Alp4 (Alkaline phosphatase 4) in Drosophila melanogaster

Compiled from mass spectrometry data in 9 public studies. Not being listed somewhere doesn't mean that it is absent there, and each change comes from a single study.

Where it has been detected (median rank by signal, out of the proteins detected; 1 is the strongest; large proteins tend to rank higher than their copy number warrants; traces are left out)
  male accessory gland | #140 of 1500 (1 study)
  female reproductive tract | #440 of 1700 (1 study)
  midgut | #430 of 1400 (1 study)
  whole body | #1300 of 4900 (2 studies, 1100 to 1400)
  prepupa | #1600 of 6900 (1 study)
  larva | #2000 of 5100 (2 studies, 950 to 3000)
  head | #2100 of 5300 (3 studies, 2100 to 3800)
  testis | #3400 of 5700 (1 study)

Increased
  fat body of third instar Drosophila melanogaster larvae | POLγ exonuclease-deficient mtDNA mutator vs tamas wild-type control | 4.7× (n=4)